# Mus81 Structure-specific endonuclease subunit MUS81 in Mus musculus

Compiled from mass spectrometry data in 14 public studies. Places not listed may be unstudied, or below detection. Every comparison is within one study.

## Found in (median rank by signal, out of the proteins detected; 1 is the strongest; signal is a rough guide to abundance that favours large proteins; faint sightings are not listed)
B cells — rank 4000 of 7500 (1 study)
Th2 cells — rank 4600 of 7100 (1 study)
neural progenitor cells — rank 4300 of 6300 (1 study)
spinal cord — rank 4700 of 6900 (1 study)
Hepa 1-6 cells — rank 5000 of 7800 (1 study)

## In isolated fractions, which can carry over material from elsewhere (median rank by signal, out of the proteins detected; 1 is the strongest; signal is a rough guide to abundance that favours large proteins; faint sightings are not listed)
embryonic stem cells, chromatin — rank 1400 of 7900 (1 study)

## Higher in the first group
post-nuclear supernatant of doxycycline-induced Cas9 mouse embryonic fibroblasts | Wdr7 knockout vs control sgRNA | quantified only in Wdr7 KO (n=4)
mouse embryonic stem cells (E14TG2a) differentiated towards epiblast-like cells | 72 h of epiblast-like cell induction vs untreated | 2× (n=4)
oocytes isolated from mouse ovaries | postnatal day 10 vs day 5 | 2.2× (n=6)

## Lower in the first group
CD19+ B cells sorted from lymph nodes of adult C57BL/6 mice | LPS and IL-4 (24 h) vs naive | 3.6× (n=3)
B cells purified from lymph nodes of adult C57BL/6 mice | anti-CD40 (40 h) vs naive | 5.6× (n=3)
B cells purified from lymph nodes of adult C57BL/6 mice | anti-CD40 + IL-4 (40 h) vs naive | 2.6× (n=3)
B cells purified from lymph nodes of adult C57BL/6 mice | anti-IgM + anti-CD40 (40 h) vs naive | 3.3× (n=3)
B cells purified from lymph nodes of adult C57BL/6 mice | anti-IgM + anti-CD40 + IL-4 (40 h) vs naive | 2.5× (n=3)
B cells purified from lymph nodes of adult C57BL/6 mice | anti-IgM + IL-4 (40 h) vs naive | 1.6× (n=3)
primary CD4+ T cells from mice transduced with an empty vector | CD3/CD28 activation for 48 h vs non-stimulated, empty vector | 1.7× (n=4)
mouse EPP2 pancreatic cancer cells with doxycycline-induced Cas9 | Ctu1 knockout vs control, both with 50 nM rapamycin | 1.6× (n=5)

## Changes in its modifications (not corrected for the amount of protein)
S95 phosphorylation (Q91ZJ0): mouse Ba/F3 pro-B cells expressing JAK2 V617F | Ybx1 shRNA knockdown vs non-targeting shRNA | 11× higher (n=4)
S95 phosphorylation (Q91ZJ0): mouse NMuMG mammary epithelial cells stably expressing the indicated construct | Fgfr2 lacking exon 18 overexpression vs GFP | quantified only in GFP control (n=4)